## NAD kinase 2, mitochondrial (nadk2), Danio rerio [A0A0R4IKV3]

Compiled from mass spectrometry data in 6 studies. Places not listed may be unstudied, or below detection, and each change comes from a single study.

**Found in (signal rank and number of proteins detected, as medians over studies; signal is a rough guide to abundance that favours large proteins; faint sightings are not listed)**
- ventricle | no. 980 of 5000 (1 study)
- atrium | no. 1100 of 5300 (1 study)
- sperm | no. 1600 of 4700 (1 study)
- embryo | no. 2100 of 5700 (2 studies, 1200 to 3000)
- PAC2 cells | no. 3700 of 6400 (1 study)
- larval trunk | no. 3600 of 5700 (1 study)

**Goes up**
- zebrafish PAC2 embryonic cell line cultured cells; day 18 (early stationary phase) vs day 7 (mid-exponential phase): 1.5× (n=3)